Title: Sus scrofa BAG5 (BAG family molecular chaperone regulator 5) [K9IVC2]

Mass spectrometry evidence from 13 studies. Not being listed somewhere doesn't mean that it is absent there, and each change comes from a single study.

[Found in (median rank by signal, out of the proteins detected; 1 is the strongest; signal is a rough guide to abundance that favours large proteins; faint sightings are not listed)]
- skeletal muscle; no. 460 of 3000 (1 study)
- sperm; no. 820 of 1700 (1 study)
- sperm; no. 880 of 1800 (1 study)
- endometrium; no. 1700 of 5100 (1 study)
- caudate nucleus; no. 1700 of 5100 (1 study)
- granulosa cells; no. 1700 of 3700 (2 studies, 1600 to 1800)
- cerebral cortex; no. 2000 of 4600 (1 study)
- anterior pituitary cells; no. 2700 of 6400 (1 study)
- longissimus dorsi muscle; no. 2400 of 5100 (1 study)
- peripheral blood mononuclear cells; no. 1900 of 2800 (1 study)
- pancreas; no. 3100 of 6000 (1 study)
- lung; no. 3500 of 6100 (1 study)
- liver; no. 3600 of 5600 (1 study)